**Telomerase protein component 1 (tep1) in Danio rerio [A0A8M3AXG0]**

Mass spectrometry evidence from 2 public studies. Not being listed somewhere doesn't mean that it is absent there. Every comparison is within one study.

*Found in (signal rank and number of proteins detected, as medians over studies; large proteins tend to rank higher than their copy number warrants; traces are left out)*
• embryo | no. 4600 of 7700 (1 study)

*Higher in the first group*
• day 14 (stationary phase) vs day 8 (exponential phase), in zebrafish PAC2 embryonic cell line cultured cells: 2x (n=4)
• day 28 (late stationary phase) vs day 4 (early exponential phase), in zebrafish PAC2 embryonic cell line cultured cells: 2.2x (n=3)
• day 18 (early stationary phase) vs day 7 (mid-exponential phase), in zebrafish PAC2 embryonic cell line cultured cells: 2.7x (n=3)